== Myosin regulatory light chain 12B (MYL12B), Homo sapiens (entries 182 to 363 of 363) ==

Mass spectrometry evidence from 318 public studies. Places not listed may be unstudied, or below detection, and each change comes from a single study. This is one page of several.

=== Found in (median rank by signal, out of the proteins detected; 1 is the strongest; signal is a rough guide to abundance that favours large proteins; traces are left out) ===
- lymphoblastoid cells | rank 660 of 2700 (1 study)
- BT12 cells | rank 620 of 2400 (1 study)
- SK-N-BE(2) cells | rank 790 of 3800 (1 study)
- double-positive cells | rank 980 of 5800 (1 study)
- placenta barrier model | rank 1100 of 7000 (1 study)
- temporal cortex | rank 980 of 5300 (1 study)
- MOLT-4 cells | rank 950 of 5000 (1 study)
- skeletal muscle myotubes | rank 780 of 3300 (1 study)
- low-grade serous ovarian carcinoma cell lines | rank 1000 of 5500 (1 study)
- liver spheroids | rank 530 of 1500 (1 study)
- astrocytes | rank 1000 of 5600 (1 study)
- BE(2)-C cells | rank 1000 of 5400 (2 studies, 670 to 1400)
- DAOY cells | rank 1200 of 7000 (1 study)
- MDA-MB-468 cells | rank 1300 of 8200 (2 studies, 610 to 2000)
- SEM cells | rank 1300 of 8100 (1 study)
- motor cortex | rank 820 of 3000 (1 study)
- astrocytes (Homo sapiens with Human immunodeficiency virus 1 with Severe acute respiratory syndrome coronavirus 2) | rank 1100 of 5600 (1 study)
- white matter | rank 1200 of 6900 (1 study)
- neurons | rank 1200 of 5800 (1 study)
- myospheres | rank 780 of 2500 (1 study)
- pancreatic cancer cell lines | rank 940 of 3500 (1 study)
- stem cell-derived cardiomyocyte aggregates | rank 1000 of 4000 (1 study)
- N/TERT-1 keratinocytes | rank 1300 of 6900 (1 study)
- cartilage chondrocytes | rank 900 of 3100 (1 study)
- iPSC-derived cortical neurons | rank 1100 of 4600 (1 study)
- mammary xenograft tumor (Homo sapiens with Mus musculus) | rank 1500 of 8100 (1 study)
- BT-474 cells | rank 1200 of 5200 (2 studies, 190 to 2200)
- differentiated neural progenitor cells | rank 1300 of 5900 (1 study)
- OSU-CLL cells | rank 530 of 840 (1 study)
- C-33 A cells | rank 680 of 1400 (1 study)
- lymph node perfusate | rank 730 of 1500 (1 study)
- THP-1 macrophages (Homo sapiens with Vaccinia virus) | rank 1700 of 7200 (1 study)
- pericytes (Homo sapiens with Severe acute respiratory syndrome coronavirus 2) | rank 1600 of 6500 (1 study)
- 3D bone model | rank 1200 of 3300 (1 study)
- iPSC-derived astrocytes (Homo sapiens with JC polyomavirus) | rank 1800 of 7600 (1 study)
- pericytes (Homo sapiens with Human immunodeficiency virus 1 with Severe acute respiratory syndrome coronavirus 2) | rank 1700 of 6500 (1 study)
- cortical organoids | rank 1400 of 4800 (3 studies, 1400 to 1600)
- hippocampus | rank 1400 of 4100 (2 studies, 1300 to 1500)
- T24 cells | rank 1600 of 5700 (1 study)
- pancreatic duct-like organoids | rank 1400 of 3900 (1 study)
- A673 cells | rank 1800 of 6300 (1 study)
- pancreatic cancer cells | rank 1500 of 4000 (1 study)
- cancer-associated fibroblasts | rank 1900 of 6400 (1 study)
- MDA-MB-231-LM2 cells | rank 1800 of 5600 (1 study)
- NB1 cells | rank 2000 of 6700 (1 study)
- HaCaT cells (Homo sapiens with Human alphaherpesvirus 1) | rank 1900 of 5800 (1 study)
- Huh7 cells (Homo sapiens with MERS coronavirus) | rank 2100 of 6900 (1 study)
- SNU-C5 cells (Homo sapiens with Escherichia coli) | rank 2500 of 9100 (1 study)
- HaCaT cells | rank 2000 of 5800 (1 study)
- SNU-C5 cells | rank 2400 of 8000 (1 study)
- pericytes | rank 2200 of 6500 (1 study)
- tumor | rank 2300 of 6200 (1 study)
- iPSC-derived neural cells | rank 2800 of 8300 (1 study)
- adipocytes | rank 1700 of 3000 (1 study)
- dental plaque (microbial community with Homo sapiens) | rank 1600 of 2500 (1 study)
- SK-BR-3 cells | rank 2400 of 5600 (1 study)
- cultured breast cell line | rank 2900 of 6900 (1 study)
- iPSC-derived macrophages | rank 3300 of 9100 (1 study)
- bone marrow plasma cells | rank 2200 of 3900 (1 study)
- mesenchymal stem cells | rank 3500 of 6800 (1 study)
- cancer cell lines | rank 3800 of 6600 (1 study)
- ovarian clear cell carcinoma cells | rank 3800 of 6100 (1 study)

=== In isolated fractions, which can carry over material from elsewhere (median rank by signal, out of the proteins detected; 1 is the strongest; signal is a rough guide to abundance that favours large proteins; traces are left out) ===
- U2OS cells, microtubule-enriched residue | rank 78 of 2800 (1 study)
- fibroblasts, cytosol | rank 130 of 6100 (1 study)
- fibroblasts, cytosol (Homo sapiens with Murine respirovirus) | rank 140 of 5900 (1 study)
- fibroblasts, nucleus (Homo sapiens with Murine respirovirus) | rank 150 of 6600 (1 study)
- fibroblasts, nucleus | rank 160 of 6600 (1 study)
- K562 cells, lysosomal insoluble fraction | rank 120 of 3600 (1 study)
- glioblastoma cells, culture medium | rank 100 of 2400 (1 study)
- kidney tubulointerstitium, cellular fraction | rank 110 of 2000 (1 study)
- HBEC34-KT cells, culture medium | rank 97 of 1400 (1 study)
- mammary epithelial cells, ribosomes | rank 82 of 880 (1 study)
- T24 cells, extracellular matrix | rank 83 of 880 (1 study)
- PLB-985 cells, extracellular vesicles (Homo sapiens with Aspergillus fumigatus) | rank 130 of 1500 (1 study)
- cerebral cortex, microvessels | rank 270 of 6100 (1 study)
- endometrial tumor, extracellular vesicles | rank 110 of 900 (1 study)
- primary NK cells, extracellular vesicles | rank 160 of 1700 (1 study)
- 3D bone model, culture medium | rank 180 of 2300 (1 study)
- MRC-5 cells, membranes | rank 120 of 870 (1 study)
- HEK293 cells, chromatin | rank 280 of 4500 (1 study)
- neuroblastoma xenograft, plasma membrane | rank 280 of 4300 (1 study)
- dental pulp stem cells, culture medium | rank 260 of 2300 (1 study)
- Ewing sarcoma xenograft tumors, plasma membrane (Homo sapiens with Mus musculus) | rank 240 of 1800 (1 study)
- PLB-985 cells, extracellular vesicles | rank 210 of 1500 (1 study)
- fibroblasts, organelles (Homo sapiens with Murine respirovirus) | rank 450 of 6700 (1 study)
- BJ fibroblasts, protein aggregates | rank 210 of 1500 (1 study)
- Jurkat cells, extracellular vesicles | rank 360 of 4100 (2 studies, 89 to 640)
- stem cells from human exfoliated deciduous teeth, culture medium | rank 270 of 2100 (1 study)
- fibroblasts, organelles | rank 510 of 6700 (1 study)
- hippocampus, extracellular vesicles | rank 180 of 870 (1 study)
- HEK293T cells, lysosomes | rank 330 of 2700 (1 study)
- induced pluripotent stem cells, culture medium | rank 310 of 1600 (1 study)
- breast cancer cell lines, culture medium | rank 300 of 1500 (1 study)
- HCT116 cells, cytoplasm | rank 450 of 3000 (2 studies, 330 to 570)
- bone marrow mesenchymal stromal cells, culture medium | rank 370 of 1900 (1 study)
- myotubes, culture medium | rank 430 of 2500 (1 study)
- glomerulus, cellular fraction | rank 410 of 2300 (1 study)
- breast fibroblasts, extracellular vesicles | rank 370 of 1900 (1 study)
- HCT116 cells, mitochondria | rank 460 of 2700 (1 study)
- PANC-1 cells, extracellular vesicles | rank 450 of 2500 (1 study)
- K562 cells, lysosomes | rank 540 of 3700 (1 study)
- kidney organoids, extracellular matrix | rank 590 of 3500 (1 study)
- HD-MB03 cells, nucleus | rank 490 of 2200 (1 study)
- NCI-H2081 cells, culture medium | rank 410 of 1400 (1 study)
- cancer-associated fibroblasts, culture medium | rank 710 of 4100 (1 study)
- JEG-3 cells, extracellular vesicles (Homo sapiens with Zika virus) | rank 470 of 1600 (1 study)
- colorectal cancer cell lines, culture medium | rank 740 of 4100 (1 study)
- HCT116 cells, membranes | rank 720 of 3800 (1 study)
- HEK293T cells, REEP5-positive ER membrane vesicles | rank 710 of 3700 (1 study)
- HCT116 cells, nucleus | rank 590 of 2500 (2 studies, 570 to 610)
- lung, extracellular vesicles | rank 540 of 1800 (1 study)
- HEK293 cells, culture medium | rank 650 of 2500 (1 study)
- HAP1 cells, nucleus | rank 670 of 2400 (1 study)
- NCI-H358 cells in decellularized lung scaffold, extracellular matrix extract (Homo sapiens with Rattus norvegicus) | rank 780 of 3000 (1 study)
- HEK293T cells, mitochondria | rank 780 of 2700 (1 study)
- HEK293 cells, soluble fraction | rank 990 of 4300 (1 study)
- lung cancer cell lines, culture medium | rank 980 of 4100 (1 study)
- pancreatic cancer cell lines, culture medium | rank 980 of 4100 (1 study)
- Expi293F cells, extracellular vesicles | rank 830 of 2900 (1 study)
- HEK293T cells, microsomes | rank 1300 of 6400 (1 study)
- white matter, extracellular vesicles | rank 980 of 3500 (1 study)
- kidney organoids, cellular fraction | rank 1200 of 4100 (1 study)

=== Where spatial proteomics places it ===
- cytosol | NCI-H2009 cells, NCI-H727 cells, SGBS preadipocytes, A549 cells

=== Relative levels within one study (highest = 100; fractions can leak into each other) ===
- hepatic stellate cells 100, liver sinusoidal endothelial cells 24, hepatocytes 17, Kupffer cells 16
- CAL-33 cells 100, Jurkat cells 82, HEK293T cells 47, SK-N-AS cells 47
- RPE1 cells 100, U2OS cells 57, HCT116 cells 26, HEK293T cells 19
- SH-SY5Y cells 100, NLF cells 46, NBL-S cells 43
- SK-OV-3 cells 100, JHOC-5 cells 91, KURAMOCHI cells 66, CaOV3 cells 50, down to A2780 cells 19
- fractions of MDA-MB-231 cells: large extracellular vesicles 100, motile vesicles 94, blebbisomes 88, small extracellular vesicles 15

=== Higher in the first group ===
- activated platelet-rich plasma vs platelet-poor plasma, in blood plasma fractions of elderly patients after depletion of abundant proteins: 2.6× (n=32)
- SARS-CoV-2 infection (24 h) vs mock, in human Calu-3 cells: 2.1× (n=3)
- MVA infection (18 h) vs mock-infected, in human HFFF-TERT telomerase-immortalised foreskin fibroblasts: 1.3× (n=2)
- ionizing radiation-induced senescence vs proliferating cells, in human hTERT RPE-1 retinal pigment epithelial cells: 1.7× (n=4)
- MERS-CoV infection (24 h) vs mock, in human Huh7 hepatoma cells: 1.4× (n=3)
- day 60 vs day 5 of maturation, cTnC D65A mutant, in human iPSC-derived cardiomyocytes: 5× (n=3)
- TGF-β1 (10 days) vs untreated, in human MCF10A cells: 1.4× (n=2)
- palbociclib (7 days) vs DMSO, in serum-containing medium, in human MDA-MB-231 breast cancer cells: 1.4× (n=2)
- palbociclib (7 days) vs DMSO, serum-free medium for the last 24 h, in human MDA-MB-231 breast cancer cells: 1.3× (n=3)
- palbociclib (7 days) vs DMSO, in serum-free culture medium of human MDA-MB-231 breast cancer cells: 2.6× (n=3)
- doxycycline-induced CDS2 knockout vs DMSO vehicle, in human OMM2.5 uveal melanoma cells expressing Cas9 with a doxycycline-inducible CDS2 sgRNA: 1.4× (n=3)
- palbociclib 6 days vs 2 days, in human RPE1 cells arrested in G1 with palbociclib: 1.3× (n=3)
- MVA infection with cytosine arabinoside (12 h) vs mock-infected (12 h), in PMA-differentiated human THP-1 macrophages: 1.3× (n=2)

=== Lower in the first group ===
- actinomycin D + nutlin-3a vs untreated, in human A549 lung carcinoma cells (lysate): 3.3× (n=3)
- EBV infection (2 days) vs uninfected, in primary B cells isolated from human peripheral blood and cultured: 1.3× (n=3)
- EBV infection (4 days) vs uninfected, in primary B cells isolated from human peripheral blood and cultured: 1.7× (n=3)
- EBV infection (7 days) vs uninfected, in primary B cells isolated from human peripheral blood and cultured: 1.7× (n=3)
- EBV infection (14 days) vs uninfected, in primary B cells isolated from human peripheral blood and cultured: 1.8× (n=3)
- EBV infection (28 days) vs uninfected, in primary B cells isolated from human peripheral blood and cultured: 1.6× (n=3)
- alpha variant SARS-CoV-2 (7 days) vs not infected, in human Calu-3 lung adenocarcinoma cells: 1.4× (n=3)
- rosiglitazone vs solvent control, in adipocytes differentiated in culture from stromal vascular fraction cells of human subcutaneous adipose tissue: 3.2× (n=7)
- Ngn2-induced neurons (18 days) vs hiPSCs, in human hiPSC-derived Ngn2-induced neurons vs human hiPSCs: 2.8× (n=2)
- day 2 vs day 0 of neuronal differentiation, in H9 human embryonic stem cells differentiating into induced neurons by NGN2 induction: 1.4× (n=2)
- day 4 vs day 0 of neuronal differentiation, in H9 human embryonic stem cells differentiating into induced neurons by NGN2 induction: 1.8× (n=2)
- day 6 vs day 0 of neuronal differentiation, in H9 human embryonic stem cells differentiating into induced neurons by NGN2 induction: 1.9× (n=2)
- day 8 vs day 0 of neuronal differentiation, in H9 human embryonic stem cells differentiating into induced neurons by NGN2 induction: 2.3× (n=2); this study has 2 more such comparisons
- ATP6V1E1 knockdown vs non-targeting control, in lysosomes isolated by Lyso-IP from human K562 CRISPRi cells (total lysosomal extract): 2.1× (n=3)
- differentiation day 3 (72 h) vs proliferating myoblasts (day -1), in immortalized human KM155C25 skeletal muscle satellite cells: 1.6× (n=3)
- differentiation day 4 (96 h) vs proliferating myoblasts (day -1), in immortalized human KM155C25 skeletal muscle satellite cells: 1.8× (n=3)
- radioresistant vs parental (radiosensitive), in human MDA-MB-231 triple-negative breast cancer cells: 1.8× (n=3)
- day 18 vs day 0 of neuronal induction, 2D culture, in human ReNcell neural stem cells differentiated into neurons: 1.7× (n=2)
- day 3 vs day 0 of neuronal induction, 3D culture, in human ReNcell neural stem cells differentiated into neurons: 1.4× (n=2)
- day 8 vs day 0 of neuronal induction, 3D culture, in human ReNcell neural stem cells differentiated into neurons: 1.7× (n=2)
- day 18 vs day 0 of neuronal induction, 3D culture, in human ReNcell neural stem cells differentiated into neurons: 2.4× (n=2)
- 500 nM decitabine vs untreated, in human SKOV3-IP1 ovarian cancer cells: 2× (n=3)
- chronic vs acute stimulation at day 6, in in vitro stimulated primary human T cells: 1.6× (n=3)
- chronic vs acute stimulation at day 8, in in vitro stimulated primary human T cells: 1.9× (n=3)
- CPSF6 knockdown vs non-silencing control, both at 39 °C, in human U-2 OS osteosarcoma cells: 1.5× (n=4)

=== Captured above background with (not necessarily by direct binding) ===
- FLAG-PLIN5(Δ461-463) pull-down vs FLAG-β-Gal pull-down, in anti-FLAG pull-downs from human AC16 cardiomyocytes: 2.1× (n=3)
- EVI1 pull-down vs IgG control, in anti-EVI1 RIME pull-downs from human HNT34 cells: 2.4× (n=2)
- MAP1B pull-down vs control pull-down, cytosolic fraction, in immunoprecipitates from cytosolic fractions of human neural stem cells: quantified only in cytosol MAP1B (n=3)
- mouse anti-ITM2B pull-down vs mouse IgG control, in anti-ITM2B immunoprecipitates from post-mortem human retina: 3.1× (n=3, technical repeats)

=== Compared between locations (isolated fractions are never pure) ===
- anion exchange early peak vs protein extract, in guanidine-HCl extracts of thoracic aortic aneurysm tissue from patients: 8.5× higher (n=3)
- anion exchange late peak vs early peak, in guanidine-HCl extracts of thoracic aortic aneurysm tissue from patients: 3.6× lower (n=3)
- cancer-associated fibroblasts vs cancer cell lines, in Homo sapiens: 3× higher (n=3)
- hepatic stellate cells vs hepatocytes, in Homo sapiens: 5.8× higher (n=3)
- neurites vs somata, wild-type ZNF804A, in Homo sapiens iPSC-derived cortical neurons: 1.9× higher (n=5)
- 100,000 g pellet vs 10,000 g pellet, in extracellular vesicles from conditioned medium of human Jurkat cells: 1.9× lower (n=3)
- KURAMOCHI vs OVSAHO cells, in Homo sapiens: 2.2× higher (n=6)
- MoVes vs small EVs, in extracellular vesicles from human MDA-MB-231 breast cancer cells: 6.4× higher (n=3)
- hSYN1::dTomato+ neurons vs SOX2::EGFP+ progenitors at day 40, in Homo sapiens: 1.4× lower (n=3)

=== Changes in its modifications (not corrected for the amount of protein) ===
- S20 phosphorylation (O14950): cisplatin for 24 h vs untreated, V5-CT45 cells, in human OVCAR5 ovarian cancer cells: 2.1× lower (n=4)
- T135 phosphorylation (O14950): differentiated adipocytes (solvent) vs preadipocytes, in differentiated human SGBS adipocytes at day 12 vs human SGBS preadipocytes: 11× lower (n=4)